PAB – Protein IN CHLOROPLAST ATPASE BIOGENESIS, chloroplastic, Arabidopsis thaliana

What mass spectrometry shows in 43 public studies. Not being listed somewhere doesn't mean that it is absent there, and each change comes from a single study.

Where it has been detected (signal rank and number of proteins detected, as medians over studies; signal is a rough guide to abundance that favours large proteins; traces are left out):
rosette; rank 710 of 3800 (3 studies, 500 to 1900)
seed; rank 1900 of 7800 (1 study)
seedling; rank 1400 of 4200 (18 studies, middle half 1100 to 1900)
leaf; rank 1200 of 2600 (11 studies, middle half 840 to 1300)
seedling (Arabidopsis thaliana with Actinacidiphila bryophytorum); rank 1200 of 2400 (1 study)
shoot; rank 1700 of 4400 (5 studies, 1100 to 2800)
seedling (Arabidopsis thaliana with Actinacidiphila cocklensis); rank 1200 of 2400 (1 study)
whole plant; rank 2200 of 4600 (5 studies, 1400 to 2600)

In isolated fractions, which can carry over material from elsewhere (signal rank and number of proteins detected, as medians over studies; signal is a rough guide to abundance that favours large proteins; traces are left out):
seed, monosomes; rank 1600 of 6300 (1 study)
seed, polysomes; rank 1600 of 6400 (1 study)

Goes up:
whole seedlings of Arabidopsis thaliana Col-0 grown 3 days in the dark; 24 h white light vs 0 h (etiolated): 1.9x (n=3)
whole seedlings of Arabidopsis thaliana Col-0 grown 3 days in the dark; 48 h white light vs 0 h (etiolated): 2.3x (n=3)
whole seedlings of Arabidopsis thaliana Col-0 grown 3 days in the dark; 72 h white light vs 0 h (etiolated): 2.5x (n=3)
whole seedlings of Arabidopsis thaliana Col-0 grown 3 days in the dark; 96 h white light vs 0 h (etiolated): 2.8x (n=3)

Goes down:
seeds of Arabidopsis thaliana accession Cvi-0; imbibed (48 h) vs after-ripened seeds, monosomal fraction: 3.2x (n=3)
seedlings of Arabidopsis thaliana Col-0; clpc1 mutant vs wild type: 1.6x (n=3)
seedlings of Arabidopsis thaliana Col-0; gun1-101 clpc1 double mutant (20 days) vs wild type (11 days): 3.2x (n=3)
3-day-old Arabidopsis thaliana seedlings; bpg2 mutant with heterozygous uS10c deletion vs wild type: 3x (n=3)
seedlings of Arabidopsis thaliana Col-0; 150 mM NaCl for 2 days vs untreated, in Col-0: 2.2x (n=3)
6-day-old Arabidopsis thaliana Col-0 seedlings; lincomycin vs untreated, in Col-0: 15x (n=3)
whole Arabidopsis thaliana plants; var1-1 mutant vs wild type, under cold stress at 12 °C: 2.2x (n=3)
Arabidopsis thaliana plants; nitrogen starvation vs control with nitrogen, in atg5 knockout: 1.5x (n=4)

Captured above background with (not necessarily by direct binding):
anti-GFP pull-downs from three-week-old Arabidopsis thaliana plants; SWP73A-YFP pull-down vs YFP-only control: quantified only in SWP73A bait (n=6)